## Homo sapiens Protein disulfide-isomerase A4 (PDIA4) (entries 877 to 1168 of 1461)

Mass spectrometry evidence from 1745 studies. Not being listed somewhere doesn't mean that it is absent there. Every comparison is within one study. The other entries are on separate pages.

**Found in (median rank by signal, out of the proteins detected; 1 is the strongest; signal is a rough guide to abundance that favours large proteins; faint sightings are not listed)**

- heart left ventricle — no. 960 of 3100 (5 studies, 500 to 1700)
- urine — no. 670 of 1500 (2 studies, 420 to 930)
- frontal cortex — no. 1100 of 3700 (5 studies, 1000 to 1800)
- middle temporal gyrus — no. 1000 of 3200 (1 study)
- cultured adipocytes — no. 1400 of 6000 (1 study)
- HCC38 cells — no. 570 of 960 (1 study)
- lateral ganglionic eminence — no. 520 of 770 (1 study)
- CA1 region of hippocampus — no. 1400 of 5300 (1 study)
- occipital cortex — no. 1200 of 3800 (1 study)
- interventricular septum — no. 1400 of 5400 (1 study)
- cerebellum — no. 1200 of 3700 (5 studies, 880 to 1600)
- myocardium — no. 1100 of 2800 (1 study)
- olfactory bulb — no. 1200 of 3000 (2 studies, 1100 to 1200)
- right ventricle myocardium — no. 1100 of 2600 (1 study)
- aortic valve — no. 1300 of 3800 (1 study)
- brainstem — no. 1400 of 4000 (1 study)
- blood — no. 1000 of 2200 (2 studies, 590 to 1500)
- cerebrospinal fluid — no. 790 of 1200 (3 studies, 300 to 1100)
- left ventricle myocardium — no. 1200 of 2700 (2 studies, 1100 to 1300)
- prefrontal cortex — no. 940 of 1600 (3 studies, 530 to 990)
- white matter — no. 1400 of 3600 (3 studies, 700 to 1600)
- diffuse intrinsic pontine glioma cells — no. 1200 of 2600 (1 study)
- trigeminal ganglion — no. 1100 of 2300 (1 study)
- heart — no. 1300 of 2800 (5 studies, 280 to 2200)
- semen — no. 1100 of 1800 (1 study)
- temporal cortex — no. 1800 of 4800 (2 studies, 1700 to 1800)
- drain fluid — no. 990 of 1500 (1 study)
- skeletal muscle fibers — no. 1300 of 2100 (2 studies, 1200 to 1400)
- skeletal muscle — no. 1900 of 4200 (5 studies, 850 to 2700)
- temporal lobe — no. 1900 of 3800 (1 study)
- Purkinje cells — no. 2000 of 3400 (1 study)
- parietal cortex — no. 2100 of 3700 (1 study)
- motor cortex — no. 1900 of 3000 (1 study)
- dental plaque (microbial community with Homo sapiens) — no. 1700 of 2500 (1 study)
- soleus muscle — no. 2700 of 4700 (2 studies, 1800 to 3600)
- lung microvascular endothelial cells — no. 3000 of 4600 (1 study)
- cervical squamous cell carcinoma cells — no. 3900 of 6300 (1 study)

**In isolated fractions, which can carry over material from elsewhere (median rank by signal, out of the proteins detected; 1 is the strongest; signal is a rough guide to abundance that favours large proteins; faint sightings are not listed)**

- HEK293T cells, SEC61b-positive ER membrane vesicles — no. 5 of 1700 (1 study)
- HEK293T cells, REEP5-positive ER membrane vesicles — no. 9 of 3700 (1 study)
- liver, microsomes — no. 18 of 3800 (1 study)
- HEK293F cells, microsomes — no. 27 of 3500 (1 study)
- Huh7 cells, cytoplasm — no. 35 of 5700 (1 study)
- fibroblasts, organelles — no. 44 of 6700 (1 study)
- fibroblasts, organelles (Homo sapiens with Murine respirovirus) — no. 46 of 6700 (1 study)
- metastatic melanoma tissue, extracellular vesicles — no. 46 of 6000 (1 study)
- glioblastoma cells, mitochondria-associated membranes — no. 55 of 7500 (1 study)
- PC-3 cells, membranes — no. 44 of 4600 (1 study)
- lung cancer cell lines, culture medium — no. 44 of 4100 (1 study)
- SH-SY5Y cells, extracellular neuromelanin-like granules — no. 30 of 1900 (1 study)
- K562 cells, mitochondria — no. 39 of 3100 (1 study)
- colorectal cancer cell lines, culture medium — no. 48 of 4100 (1 study)
- salivary pellicle, pellicle — no. 16 of 450 (1 study)
- pancreatic cancer cell lines, cell surface — no. 47 of 3600 (1 study)
- SH-SY5Y cells, plasma membrane — no. 54 of 4600 (1 study)
- HEK293T cells, microsomes — no. 64 of 6400 (1 study)
- pancreatic cancer stem cells, culture medium — no. 30 of 1400 (1 study)
- K562 cells, mitochondria soluble fraction — no. 40 of 2200 (1 study)
- HBEC34-KT cells, culture medium — no. 33 of 1400 (1 study)
- cancer-associated fibroblasts, culture medium — no. 59 of 4100 (1 study)
- K562 cells, lysosomes — no. 61 of 3700 (1 study)
- fibroblasts, nucleus (Homo sapiens with Murine respirovirus) — no. 82 of 6600 (1 study)
- T-47D cells, extracellular vesicles — no. 27 of 690 (1 study)
- HEK293 cells, soluble fraction — no. 68 of 4300 (1 study)
- retinal pigment epithelium, mitochondria-enriched fraction — no. 67 of 4100 (1 study)
- fibroblasts, nucleus — no. 85 of 6600 (1 study)
- brain microvascular endothelial cells, culture medium — no. 43 of 1700 (1 study)
- gastric mucus, mucus — no. 33 of 970 (1 study)
- K562 cells, NP-40-soluble fraction — no. 78 of 5400 (1 study)
- pancreatic ductal adenocarcinoma cells, secretome — no. 61 of 3100 (1 study)
- KM12L4a cells, culture medium — no. 58 of 2700 (1 study)
- umbilical vein endothelial cells, mitochondria — no. 61 of 2900 (1 study)
- adipocytes, mitochondria — no. 52 of 2000 (1 study)
- DiFi cells, supermeres — no. 38 of 1100 (2 studies, 14 to 63)
- pancreatic cancer cells, culture medium — no. 43 of 1300 (1 study)
- Ewing sarcoma xenograft tumors, plasma membrane (Homo sapiens with Mus musculus) — no. 51 of 1800 (1 study)
- A549 cells, early endosomes (Homo sapiens with Influenza A virus) — no. 100 of 7400 (1 study)
- SK-N-AS cells, plasma membrane — no. 81 of 4400 (1 study)
- HEK293T cells, lysosomes — no. 69 of 2700 (1 study)
- umbilical vein endothelial cells, mitochondria (Homo sapiens with Acinetobacter baumannii) — no. 67 of 2600 (1 study)
- Huh7 cells, culture medium — no. 52 of 1400 (1 study)
- H522 cells, culture medium — no. 49 of 1300 (1 study)
- SUIT-2 cells, culture medium — no. 60 of 1900 (1 study)
- engineered vascular tissue, soluble extract — no. 120 of 8100 (1 study)
- placenta, culture medium — no. 28 of 360 (1 study)
- MDA-MB-231 cells, membranes — no. 98 of 4300 (1 study)
- pancreatic cancer cell lines, culture medium — no. 82 of 2900 (2 studies, 66 to 97)
- Kelly cells, plasma membrane — no. 89 of 3400 (1 study)
- kidney organoids, cellular fraction — no. 99 of 4100 (1 study)
- HBEC3-KT cells, culture medium — no. 33 of 460 (1 study)
- MIA PaCa-2 cells, soluble fraction — no. 71 of 2000 (1 study)
- trophectoderm stem cells, cell surface — no. 51 of 1000 (1 study)
- plasma cells, cell surface — no. 96 of 3500 (1 study)
- MCF7 cells, membrane and organelle fraction — no. 71 of 1800 (1 study)
- A549 cells, late endosomes (Homo sapiens with Influenza A virus) — no. 150 of 7200 (1 study)
- induced pluripotent stem cells, mitochondria-enriched membranes — no. 100 of 3300 (1 study)
- MCF7 cells, nucleus — no. 55 of 980 (1 study)
- HepG2 cells, mitochondria — no. 72 of 1700 (1 study)
- SW1573 cells, culture medium — no. 55 of 970 (1 study)
- liver, low-speed pellet — no. 110 of 3600 (1 study)
- H1650 cells, culture medium — no. 49 of 730 (1 study)
- H3255 cells, culture medium — no. 56 of 840 (1 study)
- NLF cells, plasma membrane — no. 130 of 4300 (1 study)
- HPDE cells, culture medium — no. 87 of 2000 (1 study)
- MCF-7 cells, extracellular vesicles — no. 88 of 2000 (3 studies, 48 to 270)
- C-33 A cells, cytoplasm — no. 97 of 2300 (1 study)
- HNSCC cell lines, culture medium — no. 110 of 3000 (1 study)
- HUVEC, culture medium — no. 120 of 3100 (1 study)
- U2OS cells, mitochondria — no. 99 of 2100 (1 study)
- IMR-5 cells, plasma membrane — no. 150 of 4500 (1 study)
- HCT116 cells, cytoplasm — no. 120 of 3000 (2 studies, 100 to 140)
- NCI-H358 cells in decellularized lung scaffold, extracellular matrix extract (Homo sapiens with Rattus norvegicus) — no. 120 of 3000 (1 study)
- BJ fibroblasts, protein aggregates — no. 85 of 1500 (1 study)
- fibroblasts, mitochondria-enriched membranes — no. 120 of 3100 (1 study)
- 16HBE14o- cells, microvesicles — no. 140 of 3800 (1 study)
- HEK293 cells, mitochondria — no. 120 of 2900 (7 studies, 76 to 340)
- prostate cancer cells, culture medium — no. 140 of 3600 (2 studies, 130 to 140)
- BxPC-3 cells, culture medium — no. 120 of 2600 (1 study)
- HCC4018 cells, culture medium — no. 88 of 1500 (1 study)
- LAPC-4 cells, extracellular vesicles — no. 170 of 5600 (1 study)
- neuroblastoma xenograft, plasma membrane — no. 150 of 4300 (1 study)
- aorta, anion exchange early peak — no. 84 of 1200 (1 study)
- HCC4011 cells, culture medium — no. 73 of 850 (1 study)
- fibroblasts, mitochondria — no. 120 of 2300 (1 study)
- K562 cells, lysosomal insoluble fraction — no. 150 of 3600 (1 study)
- stomach, ultrafiltrate below 10 kDa — no. 100 of 1700 (1 study)
- virions (Zaire ebolavirus with Homo sapiens) — no. 150 of 3300 (1 study)
- iPSC-derived cortical neurons, insoluble fraction — no. 150 of 3200 (1 study)
- trophectoderm stem cells, nanovesicles — no. 120 of 2100 (1 study)
- H1703 cells, culture medium — no. 88 of 1100 (1 study)
- 3D bone model, culture medium — no. 130 of 2300 (1 study)
- RKO cells, culture medium — no. 120 of 2200 (1 study)
- HEK293F cells, cytoplasm — no. 210 of 5700 (1 study)
- engineered vascular tissue, ECM-enriched extract (guanidine) — no. 240 of 7800 (1 study)
- HEK293T cells, mitochondria — no. 140 of 2800 (3 studies, 120 to 730)
- HCT116 cells, culture medium — no. 130 of 2400 (2 studies, 58 to 210)
- COLO 205 cells, culture medium — no. 130 of 2200 (1 study)
- endothelial cell-pericyte junctions, cell-cell junctions — no. 70 of 630 (1 study)
- BEAS-2B cells, cytoplasm — no. 170 of 3800 (1 study)
- THP-1 macrophages, lipid droplets — no. 110 of 1600 (1 study)
- ASC52telo cells, extracellular vesicles — no. 170 of 3700 (1 study)
- activated naive B cells, organelles — no. 63 of 470 (1 study)
- HAP1 cells, mitochondria — no. 160 of 2700 (1 study)
- H69AR cells, membranes — no. 87 of 830 (1 study)
- JEG-3 cells, extracellular vesicles (Homo sapiens with Zika virus) — no. 120 of 1600 (1 study)
- bronchial epithelial cells, apical secretome — no. 68 of 500 (1 study)
- NCCIT cells, membranes — no. 180 of 3400 (1 study)
- aortic valve, extracellular vesicles — no. 92 of 900 (1 study)
- MDA-MB-468 cells, culture medium — no. 150 of 2400 (1 study)
- MIA PaCa-2 cells, culture medium — no. 160 of 2500 (3 studies, 140 to 170)
- K562 cells, mitochondria insoluble fraction — no. 160 of 2700 (1 study)
- PC-3 cells, extracellular vesicles — no. 190 of 3600 (1 study)
- HEK293 cells, culture medium — no. 140 of 1900 (2 studies, 47 to 230)
- 1411H cells, culture medium — no. 100 of 990 (1 study)
- HT-29 cells, extracellular vesicles — no. 160 of 2300 (1 study)
- MCF10A cells, extracellular vesicles — no. 90 of 740 (2 studies, 16 to 160)
- HEK293T cells, culture medium — no. 130 of 1600 (1 study)
- U2OS cells, mitochondria-enriched membranes — no. 210 of 3900 (1 study)
- WI-26 fibroblasts, culture medium — no. 150 of 2000 (1 study)
- Caco-2 cells, culture medium — no. 150 of 2100 (2 studies, 80 to 220)
- iPSC-derived astrocytes, extracellular vesicles (Homo sapiens with JC polyomavirus) — no. 200 of 3600 (1 study)
- N/TERT keratinocytes, cell surface — no. 180 of 2800 (1 study)
- HCT116 cells, membranes — no. 190 of 3100 (2 studies, 80 to 310)
- NCI-H2081 cells, culture medium — no. 130 of 1400 (1 study)
- cancer-associated myofibroblasts, culture medium — no. 110 of 1000 (1 study)
- bronchoalveolar lavage fluid, depleted of abundant proteins — no. 140 of 1700 (1 study)
- IMR-90 cells, lysosomes — no. 130 of 1300 (1 study)
- myeloma plasma cells, cell surface — no. 160 of 2000 (1 study)
- HEK293 cells, nucleoplasm — no. 220 of 3700 (2 studies, 170 to 270)
- glioblastoma cells, culture medium — no. 180 of 2300 (2 studies, 88 to 270)
- HT-29 cells, culture medium — no. 170 of 2200 (1 study)
- pancreatic stellate cells, culture medium — no. 180 of 2100 (1 study)
- iPSC-derived astrocytes, culture medium — no. 220 of 3100 (1 study)
- myotubes, culture medium — no. 190 of 2500 (1 study)
- dermal fibroblasts, microfibrils — no. 63 of 270 (1 study)
- PANC-1 cells, culture medium — no. 150 of 1600 (3 studies, 150 to 290)
- keratinocytes, culture medium — no. 140 of 1400 (2 studies, 55 to 230)
- kidney organoids, extracellular matrix — no. 230 of 3500 (1 study)
- brain microvascular endothelial cells, extracellular vesicles — no. 180 of 2200 (2 studies, 78 to 280)
- A549 cells, culture medium — no. 210 of 2900 (2 studies, 160 to 260)
- bronchial epithelial cells, mucus — no. 240 of 4000 (1 study)
- SK-N-BE(2)-C cells, plasma membrane — no. 270 of 4900 (1 study)
- DOK cells, migrasomes — no. 190 of 2300 (1 study)
- NB-EBC1 cells, plasma membrane — no. 280 of 5000 (1 study)
- SH-SY5Y cells, mitochondria — no. 220 of 3000 (1 study)
- pancreatic cancer cell lines, nucleus — no. 210 of 2800 (1 study)
- NGP cells, plasma membrane — no. 300 of 5500 (1 study)
- breast, extracellular matrix — no. 96 of 540 (1 study)
- LS1034 cells, culture medium — no. 310 of 5700 (1 study)
- foreskin fibroblasts, cytoplasm — no. 320 of 5900 (1 study)
- JEG-3 cells, extracellular vesicles — no. 170 of 1600 (1 study)
- skin, amyloid fibril extract — no. 180 of 1900 (1 study)
- adipocytes, culture medium — no. 170 of 1600 (1 study)
- Caco-2 cells, membranes — no. 220 of 2600 (1 study)
- MM.1S cells, cell surface — no. 230 of 2900 (1 study)
- SW480 cells, culture medium — no. 260 of 3700 (2 studies, 230 to 290)
- RPMI 8226 cells, cell surface — no. 230 of 2900 (2 studies, 200 to 270)
- glomerulus, cellular fraction — no. 210 of 2300 (1 study)
- nasal epithelial cells, mucus — no. 280 of 4000 (1 study)
- HCT116 cells, extracellular vesicles — no. 190 of 1800 (1 study)
- L363 cells, cell surface — no. 240 of 3000 (1 study)
- liver, RIPA-soluble fraction — no. 210 of 2200 (1 study)
- U2OS cells, mitochondrial membranes — no. 270 of 3600 (1 study)
- H1975 cells, culture medium — no. 140 of 920 (2 studies, 87 to 190)
- dental pulp stem cells, culture medium — no. 220 of 2300 (1 study)
- circulating angiogenic cells, culture medium — no. 150 of 1100 (1 study)
- trophectoderm stem cells, extracellular vesicles — no. 220 of 2300 (1 study)
- 16HBE14o- cells, microvesicles (Homo sapiens with Mycobacteroides abscessus) — no. 320 of 4500 (1 study)
- colorectal cancer organoids, culture medium — no. 290 of 3700 (1 study)
- HEK293 cells, nucleus — no. 160 of 1200 (1 study)
- IMR-90 cells, soluble fraction — no. 410 of 7100 (1 study)
- NBL-S cells, plasma membrane — no. 340 of 4800 (1 study)
- HepG2 cells, culture medium — no. 160 of 1100 (1 study)
- breast cancer cell lines, culture medium — no. 190 of 1500 (1 study)
- LNCaP cells, extracellular vesicles — no. 300 of 3800 (1 study)
- ARPE-19 cells, late endosomes — no. 240 of 2400 (1 study)
- A431 cells, culture medium — no. 170 of 1100 (1 study)
- kidney tubulointerstitium, cellular fraction — no. 230 of 2000 (1 study)
- SH-SY5Y cells, cell surface — no. 240 of 2300 (1 study)
- dermis, salt-extractable matrix — no. 130 of 640 (1 study)
- fetal cortex cerebroids, cellular CHAPS-soluble fraction — no. 270 of 2700 (1 study)
- fibroblasts, cytosol (Homo sapiens with Murine respirovirus) — no. 400 of 5900 (1 study)
- HPDE H6c7 cells, culture medium — no. 120 of 510 (1 study)
- PLB-985 cells, extracellular vesicles (Homo sapiens with Aspergillus fumigatus) — no. 200 of 1500 (1 study)
- LoVo cells, culture medium — no. 240 of 2100 (1 study)
- virions (Human betaherpesvirus 5 with Homo sapiens) — no. 250 of 2300 (2 studies, 180 to 320)
- stem cells from human exfoliated deciduous teeth, culture medium — no. 240 of 2100 (1 study)
- PLB-985 cells, extracellular vesicles — no. 200 of 1500 (1 study)
- U937 cells, culture medium — no. 240 of 2100 (1 study)
- platelets, secretome — no. 230 of 1900 (1 study)
- fibroblasts, cytosol — no. 420 of 6100 (1 study)
- amniotic mesenchymal stem cells, culture medium — no. 170 of 970 (1 study)
- ascites, extracellular vesicles — no. 220 of 1600 (2 studies, 190 to 250)
- AsPC-1 cells, culture medium — no. 200 of 1300 (1 study)
- SUP-B15 cells, cell surface — no. 270 of 2300 (1 study)
- NCI-H358 tumoroids, extracellular matrix extract — no. 280 of 2500 (1 study)
- HD-MB03 cells, nucleus — no. 260 of 2200 (1 study)
- HEK293F cells, sucrose cushion pellet — no. 260 of 2000 (1 study)
- HEK293T cells, extracellular vesicles — no. 330 of 3400 (2 studies, 130 to 520)
- spinal cord, synaptoneurosomes — no. 420 of 5500 (1 study)
- iPSC-derived astrocytes, extracellular vesicles — no. 350 of 3600 (1 study)
- CD138+ myeloma plasma cells, cell surface — no. 130 of 510 (1 study)
- salivary pellicle, 3-min pellicle — no. 130 of 470 (1 study)
- primary NK cells, extracellular vesicles — no. 240 of 1700 (1 study)
- MDA-MB-231 cells, culture medium — no. 310 of 2700 (3 studies, 130 to 410)
- naive pluripotent stem cells, chromatin — no. 450 of 5600 (1 study)
- HaCaT cells, culture medium — no. 200 of 1100 (1 study)
- H2228 cells, culture medium — no. 220 of 1300 (1 study)
- lung, soluble fraction — no. 290 of 2300 (1 study)
- SUM159PT cells, lipid droplets — no. 150 of 620 (1 study)
- HEK293 cells, cytosol — no. 290 of 2200 (2 studies, 230 to 360)
- bone marrow mesenchymal stem cells, culture medium — no. 170 of 760 (2 studies, 110 to 230)
- 16HBE14o- cells, extracellular vesicles — no. 180 of 830 (1 study)
- vascular smooth muscle cells, extracellular vesicles — no. 300 of 2300 (2 studies, 140 to 460)
- blood plasma, extracellular vesicles — no. 320 of 2500 (3 studies, 260 to 720)
- HCC4006 cells, culture medium — no. 190 of 850 (1 study)
- blood vessel organoids, secretome — no. 150 of 510 (1 study)
- TOM-1 cells, cell surface — no. 320 of 2300 (1 study)
- MDA-MB-231 cells, extracellular vesicles — no. 280 of 1800 (5 studies, 69 to 550)
- omentum, extracellular matrix — no. 180 of 730 (1 study)
- BV-173 cells, cell surface — no. 350 of 2500 (1 study)
- KU812 cells, RNA-binding proteome — no. 260 of 1400 (1 study)
- carotid atherosclerotic plaque, extracellular vesicles — no. 230 of 980 (2 studies, 220 to 230)
- H1299 cells, extracellular vesicles — no. 180 of 640 (1 study)
- THP-1 macrophages, culture medium — no. 240 of 1100 (2 studies, 220 to 260)
- adipose-derived mesenchymal stromal cells, culture medium — no. 220 of 880 (3 studies, 190 to 400)
- mesenchymal stem cells, culture medium — no. 230 of 950 (1 study)
- OE21 cells, culture medium — no. 260 of 1200 (1 study)
- HF-TERT fibroblasts, cell surface (Homo sapiens with human cytomegalovirus) — no. 310 of 1700 (1 study)
- PNT2 cells, membranes — no. 410 of 3000 (1 study)
- MCF-12F cells, mitochondria — no. 340 of 2100 (1 study)
- lung adenocarcinoma cell lines, membranes — no. 350 of 2200 (1 study)
- MRC-5 cells, extracellular vesicles — no. 220 of 830 (1 study)
- mesenchymal stromal cells, extracellular vesicles — no. 360 of 2200 (1 study)
- N/TERT keratinocytes, culture medium — no. 210 of 740 (1 study)
- PANC-1 cells, extracellular vesicles — no. 390 of 2500 (1 study)
- skin, cellular extract — no. 300 of 1500 (1 study)
- myoblasts, membranes — no. 420 of 3000 (1 study)
- Jurkat cells, extracellular vesicles — no. 530 of 4600 (1 study)
- HL-60 cells, SMA-resistant membranes — no. 290 of 1400 (1 study)
- HCT116 cells, nucleus — no. 440 of 3100 (4 studies, 320 to 790)
- apoptotic bodies, extracellular vesicles — no. 380 of 2200 (1 study)
- ARPE-19 cells, early endosomes — no. 400 of 2600 (1 study)
- BEAS-2B cells, nucleus — no. 480 of 3600 (1 study)
- endometrial tumor, extracellular vesicles — no. 250 of 900 (1 study)
- cerebral cortex, synaptoneurosomes — no. 600 of 5400 (1 study)
- HIPEC cells, extracellular vesicles — no. 400 of 2200 (1 study)
- MRC-5 cells, membranes — no. 370 of 1800 (2 studies, 170 to 570)
- rhabdomyosarcoma cells, membranes — no. 580 of 4500 (1 study)
- HEK293F cells, cytosol — no. 470 of 2900 (1 study)
- amniotic epithelial cells, culture medium — no. 260 of 890 (1 study)
- aorta, heparin cation exchange peak — no. 380 of 1900 (1 study)
- SEM cells, cell surface — no. 430 of 2400 (1 study)